# tost-1 – Protein tost-1, Caenorhabditis elegans [Q18490]

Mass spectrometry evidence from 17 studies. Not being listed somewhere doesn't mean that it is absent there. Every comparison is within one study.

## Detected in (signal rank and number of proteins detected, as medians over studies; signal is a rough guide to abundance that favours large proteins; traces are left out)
embryo; no. 470 of 1900 (1 study)
whole organism; no. 1100 of 3800 (5 studies, 610 to 1700)
whole animal; no. 1500 of 5200 (2 studies, 1300 to 1800)
gonad; no. 1300 of 2500 (1 study)
whole body; no. 1900 of 5100 (4 studies, 1400 to 2100)
young adult; no. 2700 of 5400 (1 study)

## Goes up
single whole adult Caenorhabditis elegans worms | adult day 5 vs adult day 1 | 1.5x (n=11)
soluble fraction of lysate from non-synchronized hsp-17 deletion Caenorhabditis elegans heated at 37 °C | added Sip1 vs no added chaperone | 1.9x (n=4)
whole adult C. elegans worms | day 5 vs day 1 of adulthood, wild type | 2.5x (n=4)
whole adult C. elegans worms | daf-2(e1370) vs wild type, both at day 15 of adulthood | 1.6x (n=4)
1-day-old adult Caenorhabditis elegans wild-type worms | cisplatin (300 ug/ml, 6 h) vs untreated | 1.5x (n=4)

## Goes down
whole L1 larvae of Caenorhabditis elegans (wild type N2) | UV-B (60 mJ/cm2, 6 h) vs mock treatment | 1.9x (n=5)
whole L1 larvae of Caenorhabditis elegans lin-52(n771) mutants | UV-B (60 mJ/cm2, 6 h) vs mock treatment | 1.7x (n=5)
whole wild-type Caenorhabditis elegans worms grown on E. coli | metformin (100 mM) vs untreated, in wild-type worms | 1.9x (n=3)

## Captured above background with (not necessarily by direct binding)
antiserum co-immunoprecipitations from lysate of mixed-stage Caenorhabditis elegans worms | Hsp16.2 pull-down vs pre-immune serum control, at 20 °C | quantified only in Hsp16.2 20 °C (n=3)